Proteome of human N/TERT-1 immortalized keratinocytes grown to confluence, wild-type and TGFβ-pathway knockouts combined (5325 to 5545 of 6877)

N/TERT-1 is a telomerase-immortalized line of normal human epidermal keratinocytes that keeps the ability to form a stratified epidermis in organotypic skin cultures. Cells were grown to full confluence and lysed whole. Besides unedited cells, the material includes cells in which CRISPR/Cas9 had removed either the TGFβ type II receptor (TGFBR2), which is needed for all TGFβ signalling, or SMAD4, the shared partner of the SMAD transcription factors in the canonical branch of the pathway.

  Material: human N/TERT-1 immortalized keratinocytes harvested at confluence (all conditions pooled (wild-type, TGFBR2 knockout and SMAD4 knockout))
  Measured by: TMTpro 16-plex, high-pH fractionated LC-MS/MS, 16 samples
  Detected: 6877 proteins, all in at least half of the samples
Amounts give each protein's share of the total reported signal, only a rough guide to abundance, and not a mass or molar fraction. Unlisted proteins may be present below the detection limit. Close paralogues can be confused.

Rank,Gene,Protein id,Abundance (ppm)
5325,EMSY,Q7Z589,4.7
5326,SPAG1,Q07617,4.7
5327,UCHL3,P15374,4.7
5328,TADA1,Q96BN2,4.7
5329,TFCP2,Q12800,4.7
5330,RABGEF1,Q9UJ41,4.7
5331,ZNF777,Q9ULD5,4.7
5332,CIAO2B,Q9Y3D0,4.7
5333,SMAD3,P84022,4.7
5334,MPV17,P39210,4.7
5335,WRN,Q14191,4.7
5336,PAK6,Q9NQU5,4.7
5337,COP1,Q8NHY2,4.7
5338,DCTN4,Q9UJW0,4.7
5339,RPS6KA3,P51812,4.7
5340,ROR1,Q01973,4.7
5341,NECAP1,Q8NC96,4.6
5342,MRPL52,Q86TS9,4.6
5343,RSAD1,Q9HA92,4.6
5344,ZNF330,Q9Y3S2,4.6
5345,CMTM4,Q8IZR5,4.6
5346,ZMAT5,Q9UDW3,4.6
5347,RICTOR,Q6R327,4.6
5348,PFDN4,Q9NQP4,4.6
5349,PIN1,Q13526,4.6
5350,GBA2,Q9HCG7,4.6
5351,TRIML2,Q8N7C3,4.6
5352,ACTR6,Q9GZN1,4.6
5353,BACC1,Q8IXM2,4.6
5354,SLC6A6,P31641,4.6
5355,UBR1,Q8IWV7,4.6
5356,CMPK2,Q5EBM0,4.6
5357,OGDHL,Q9ULD0,4.6
5358,NHSL1,Q5SYE7,4.6
5359,SGF29,Q96ES7,4.6
5360,CCDC69,A6NI79,4.6
5361,VWA1,Q6PCB0,4.6
5362,ARL13B,Q3SXY8,4.6
5363,EXPH5,Q8NEV8,4.6
5364,DNAJB9,Q9UBS3,4.6
5365,OTULIN,Q96BN8,4.5
5366,SNRNP27,Q8WVK2,4.5
5367,FAM120B,Q96EK7,4.5
5368,MYD88,Q99836,4.5
5369,ELL2,O00472,4.5
5370,TATDN1,Q6P1N9,4.5
5371,CD14,P08571,4.5
5372,CCS,O14618,4.5
5373,BLTP1,Q2LD37,4.5
5374,ARHGEF17,Q96PE2,4.5
5375,TTN,Q8WZ42,4.5
5376,C3orf33,Q6P1S2,4.5
5377,NEU3,Q9UQ49,4.5
5378,YTHDF3,Q7Z739,4.5
5379,OAS1,P00973,4.5
5380,NBEAL2,Q6ZNJ1,4.5
5381,PLA2R1,Q13018,4.5
5382,BOK,Q9UMX3,4.5
5383,NEFM,P07197,4.5
5384,ANKIB1,Q9P2G1,4.5
5385,ATF6B,Q99941,4.5
5386,CDA,P32320,4.5
5387,NBR1,Q14596,4.5
5388,CNOT6,Q9ULM6,4.4
5389,CHD6,Q8TD26,4.4
5390,PRPF40B,Q6NWY9,4.4
5391,ZNF668,Q96K58,4.4
5392,ZNF384,Q8TF68,4.4
5393,PPP1R12C,Q9BZL4,4.4
5394,PEX26,Q7Z412,4.4
5395,CEP43,O95684,4.4
5396,CRK,P46108,4.4
5397,TTC14,Q96N46,4.4
5398,NCAPH2,Q6IBW4,4.4
5399,EREG,O14944,4.4
5400,NCCRP1,Q6ZVX7,4.4
5401,NIPAL4,Q0D2K0,4.4
5402,DCAF6,Q58WW2,4.4
5403,CLOCK,O15516,4.4
5404,NAGPA,Q9UK23,4.4
5405,GDE1,Q9NZC3,4.4
5406,MAD2L1,Q13257,4.4
5407,RFX7,Q2KHR2,4.4
5408,TUBGCP3,Q96CW5,4.3
5409,ALKBH7,Q9BT30,4.3
5410,WRAP53,Q9BUR4,4.3
5411,SLC35D1,Q9NTN3,4.3
5412,DNAJC21,Q5F1R6,4.3
5413,AGL,P35573,4.3
5414,TMEM179B,Q7Z7N9,4.3
5415,IKZF2,Q9UKS7,4.3
5416,PFKFB2,O60825,4.3
5417,PPCS,Q9HAB8,4.3
5418,ARHGEF12,Q9NZN5,4.3
5419,ATAD5,Q96QE3,4.3
5420,CELF2,O95319,4.3
5421,ZNF292,O60281,4.3
5422,NCAPH,Q15003,4.3
5423,FUNDC1,Q8IVP5,4.3
5424,PPP2CB,P62714,4.3
5425,SFT2D2,O95562,4.2
5426,WNT10A,Q9GZT5,4.2
5427,FBXL2,Q9UKC9,4.2
5428,NAA35,Q5VZE5,4.2
5429,APOL1,O14791,4.2
5430,TNRC6B,Q9UPQ9,4.2
5431,RABEP1,Q15276,4.2
5432,ARSK,Q6UWY0,4.2
5433,SMG1,Q96Q15,4.2
5434,UBIAD1,Q9Y5Z9,4.2
5435,EXT1,Q16394,4.2
5436,ANKHD1,Q8IWZ3,4.2
5437,TIPRL,O75663,4.2
5438,SEC61A2,Q9H9S3,4.2
5439,FBXW11,Q9UKB1,4.2
5440,PTPA,Q15257,4.2
5441,ZBTB38,Q8NAP3,4.2
5442,RELA,Q04206,4.2
5443,SLC9A8,Q9Y2E8,4.2
5444,UGDH,O60701,4.2
5445,P2RY2,P41231,4.2
5446,ELOVL6,Q9H5J4,4.2
5447,PRELID3B,Q9Y3B1,4.2
5448,HFE,Q30201,4.2
5449,CHMP5,Q9NZZ3,4.2
5450,EIF2B1,Q14232,4.2
5451,PHF8,Q9UPP1,4.2
5452,ARHGDIB,P52566,4.2
5453,IL6R,P08887,4.2
5454,TGS1,Q96RS0,4.2
5455,GALE,Q14376,4.1
5456,BSDC1,Q9NW68,4.1
5457,MAFF,Q9ULX9,4.1
5458,ARMH3,Q5T2E6,4.1
5459,XPNPEP1,Q9NQW7,4.1
5460,PARS2,Q7L3T8,4.1
5461,PDCL3,Q9H2J4,4.1
5462,COL5A2,P05997,4.1
5463,SMG8,Q8ND04,4.1
5464,SARAF,Q96BY9,4.1
5465,ZNF622,Q969S3,4.1
5466,TRAPPC2L,Q9UL33,4.1
5467,NFIX,Q14938,4.1
5468,KCTD3,Q9Y597,4.1
5469,TRAPPC6B,Q86SZ2,4.1
5470,PRPF39,Q86UA1,4.1
5471,HCFC2,Q9Y5Z7,4.1
5472,PPP4R1,Q8TF05,4
5473,CENPN,Q96H22,4
5474,MINDY2,Q8NBR6,4
5475,PEA15,Q15121,4
5476,SEC24A,O95486,4
5477,ZC3H8,Q8N5P1,4
5478,TMEM161A,Q9NX61,4
5479,PHTF2,Q8N3S3,4
5480,TAF3,Q5VWG9,4
5481,INO80B,Q9C086,4
5482,RPA3,P35244,4
5483,SUPT7L,O94864,4
5484,BCR,P11274,4
5485,USP48,Q86UV5,4
5486,CTDSP2,O14595,4
5487,TLCD1,Q96CP7,4
5488,MMP9,P14780,4
5489,PPP3CC,P48454,4
5490,DLGAP4,Q9Y2H0,4
5491,MTCL1,Q9Y4B5,4
5492,METTL3,Q86U44,4
5493,HOXC13,P31276,3.9
5494,CIAO2A,Q9H5X1,3.9
5495,SPIRE1,Q08AE8,3.9
5496,NCDN,Q9UBB6,3.9
5497,GEMIN8,Q9NWZ8,3.9
5498,TRAPPC13,A5PLN9,3.9
5499,CYFIP2,Q96F07,3.9
5500,DNAJC30,Q96LL9,3.9
5501,MAP7D3,Q8IWC1,3.9
5502,MYEF2,Q9P2K5,3.9
5503,NAA25,Q14CX7,3.9
5504,RFX1,P22670,3.9
5505,STRIP2,Q9ULQ0,3.9
5506,SLC8A1,P32418,3.9
5507,HMGN5,P82970,3.9
5508,ZBTB4,Q9P1Z0,3.9
5509,MCOLN3,Q8TDD5,3.9
5510,USF1,P22415,3.9
5511,ERI3,O43414,3.9
5512,ZNF217,O75362,3.9
5513,GAN,Q9H2C0,3.9
5514,C2CD2L,O14523,3.9
5515,TMEM238,C9JI98,3.9
5516,MFSD9,Q8NBP5,3.8
5517,CHMP2B,Q9UQN3,3.8
5518,STAP2,Q9UGK3,3.8
5519,SLC18B1,Q6NT16,3.8
5520,PGM3,O95394,3.8
5521,CDK10,Q15131,3.8
5522,KCTD1,Q719H9,3.8
5523,ZNF593,O00488,3.8
5524,WASHC4,Q2M389,3.8
5525,ATPSCKMT,Q6P4H8,3.8
5526,ATG3,Q9NT62,3.8
5527,TJAP1,Q5JTD0,3.8
5528,AIFM2,Q9BRQ8,3.8
5529,LETMD1,Q6P1Q0,3.8
5530,GSE1,Q14687,3.8
5531,PSMF1,Q92530,3.8
5532,SPAST,Q9UBP0,3.8
5533,ZFHX3,Q15911,3.8
5534,TSNAX,Q99598,3.8
5535,ACP6,Q9NPH0,3.8
5536,SMAD4,Q13485,3.8
5537,FAM185A,Q8N0U4,3.8
5538,DCAF8,Q5TAQ9,3.8
5539,C5orf24,Q7Z6I8,3.8
5540,NCK2,O43639,3.8
5541,MED26,O95402,3.8
5542,CDK5RAP2,Q96SN8,3.8
5543,MYO9B,Q13459,3.8
5544,UQCC3,Q6UW78,3.8
5545,CHCHD7,Q9BUK0,3.8